Polar metabolites and lipids in adrenal glands of sedentary young adult male F344 rats (HILIC positive mode)

Adrenal glands were collected from 6-month-old male Fischer 344 rats kept as sedentary controls in an endurance treadmill training study. These rats spent short daily sessions on a stationary treadmill. Extracts were analysed by HILIC liquid chromatography with positive-ion mass spectrometry, a method suited to amino acids, carnitines, choline compounds, nucleosides and polar lipids.

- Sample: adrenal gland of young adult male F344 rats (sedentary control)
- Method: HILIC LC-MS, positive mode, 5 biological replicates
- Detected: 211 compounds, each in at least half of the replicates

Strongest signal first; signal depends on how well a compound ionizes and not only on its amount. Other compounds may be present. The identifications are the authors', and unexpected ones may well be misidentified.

rank,name
1,Phosphocholine
2,Leucine
3,Valine
4,Isoleucine
5,PC 36:2
6,SM 34:1;O2
7,PE 38:4
8,ADMA
9,CAR 2:0
10,Glycerophosphocholine
11,LPC 16:0
12,Biliverdin
13,Carnitine
14,Tyrosine
15,SDMA
16,Asparagine
17,Betaine
18,beta-Alanine
19,Taurine
20,Pantothenic acid
21,PE P-38:5
22,Tryptophan
23,Nicotinamide
24,PC O-36:5
25,LPC 18:0
26,PE P-36:5
27,Choline
28,Glutathione
29,PE P-38:6
30,SM with a 18:0 acyl chain
31,LPE 18:0
32,Arginine
33,LPC 20:4
34,Creatine
35,PE 36:4
36,Adenosine
37,Lysine
38,PE 36:2
39,LPC 18:1
40,PC O-38:6
41,Inosine
42,Cer 18:1;O2/16:0
43,GABA
44,CAR 4:0
45,CAR 16:0
46,Glutamine
47,Histamine
48,Cytidine
49,PC 34:3
50,CAR 3:0
51,Cer 18:1;O2/24:1
52,LPC 18:2
53,SM 38:1;O2
54,LPE 18:1
55,CAR 18:1
56,Proline
57,SM 34:2;O2
58,LPE 16:0
59,PE P-38:7
60,Guanosine
61,SM with a 18:1 acyl chain
62,PE 34:2
63,Sphingosine
64,SM 40:1;O2
65,PE P-40:7
66,LPC 20:1
67,Xanthine
68,5'-Methylthioadenosine
69,PE 34:0
70,CAR 4:0;OH
71,1-Methylnicotinamide
72,PC 30:0
73,CAR 18:2
74,PE 40:6
75,LPE 20:4
76,Acetylcholine
77,Gamma-butyrobetaine
78,PE 38:6
79,Glutamic acid
80,Xanthosine
81,PC P-38:7
82,CAR 14:0
83,Metanephrine
84,Alanine
85,CAR 18:0
86,Deoxycytidine
87,PE P-34:2
88,LPE 20:0
89,LPC 18:3
90,Progesterone
91,CAR 5:0
92,Phytosphingosine
93,"N6,N6,N6-Trimethyllysine"
94,LPC 22:6
95,Proline betaine
96,Aspartic acid
97,Serotonin
98,CAR 20:4
99,NMMA
100,CAR 6:0
101,LPC 16:1
102,S-Adenosylmethionine
103,PE P-36:3
104,Carnosine
105,Trigonelline
106,CAR 14:1
107,Phenylacetylglycine
108,N-Acetylmethionine
109,PC 32:2
110,Uric acid
111,LPC 14:0
112,N1-Acetylspermidine
113,CAR 18:1;OH
114,Hydroxyproline
115,Linoleoyl ethanolamide
116,CAR 12:0
117,Methionine
118,Creatinine
119,LPC P-18:1
120,Cortisol
121,CAR 16:0;OH
122,PE P-34:3
123,3-Methylhistidine
124,Sphinganine
125,CAR 8:0
126,LPC 22:4
127,Salsolinol
128,Ornithine
129,Thiamine
130,Histidine
131,PC O-34:3
132,LPC 22:5
133,LPE 18:3
134,5-Methylcytidine
135,Citrulline
136,Cyclohexylamine
137,LPE 18:2
138,Urocanic acid
139,CAR 10:0
140,Threonine
141,3-Methoxytyramine
142,S-Methylcysteine S-oxide
143,LPC P-16:1
144,CAR 14:2
145,Cortisone
146,5-Methylcytosine
147,Dimethylglycine
148,1-Methyladenosine
149,N-Lauroylglycine
150,N-alpha-Acetylarginine
151,N-Acetylornithine
152,Putrescine
153,S-Adenosylhomocysteine
154,Imidazolepropionic acid
155,Glycine
156,N-Acetylleucine
157,CAR 12:1
158,SM with a 14:0 acyl chain
159,Hypotaurine
160,CAR DC 3:0;Me
161,Pipecolic acid
162,LPC 24:0
163,N-Acetylhistamine
164,Homoarginine
165,Allantoin
166,Pro-Gly
167,CAR 20:0
168,LPC 20:3
169,N6-Acetyllysine
170,DG 34:1
171,2-Aminoheptanoic acid
172,N4-Acetylcytidine
173,C-Glycosyltryptophan
174,3-Guanidinopropionic acid
175,N-Acetylaspartic acid
176,N1-Methyl-2-pyridone-5-carboxamide
177,Anserine
178,Serine
179,Ectoine
180,Pantothenol
181,CAR 26:0
182,7-Methylguanine
183,Methionine sulfoxide
184,N-Methylproline
185,LPE 20:1
186,Pseudouridine
187,Imidazoleacetic acid
188,CAR 7:0
189,N6-Methyllysine
190,Guanidoacetic acid
191,CAR 5:1
192,cAMP
193,Arachidoyl ethanolamide
194,LPE 22:6
195,4-Guanidinobutanoic acid
196,"N6,N6-Dimethyllysine"
197,Tyramine
198,Argininosuccinic acid
199,CAR 3:0;DC
200,N-Acetylputrescine
201,Methylimidazoleacetic acid
202,Leu-Gly
203,1-Methylhistamine
204,N-Carbamoyl-beta-alanine
205,Cadaverine
206,Oleoyl glycine
207,LPC 20:5
208,Glutamyl-lysine
209,Methylguanidine
210,N-Acetylglutamine
211,Ala-Ala

Phenylalanine, phosphocholine and the branched-chain amino acids give the strongest peaks, followed by phosphatidylcholines, sphingomyelins, acetylcarnitine and methylated arginines (ADMA, SDMA). Biliverdin, a heme breakdown product, ranks fairly high and may partly reflect blood in this highly vascular gland. Steroid names should be treated cautiously, because the rat adrenal produces mainly corticosterone rather than cortisol.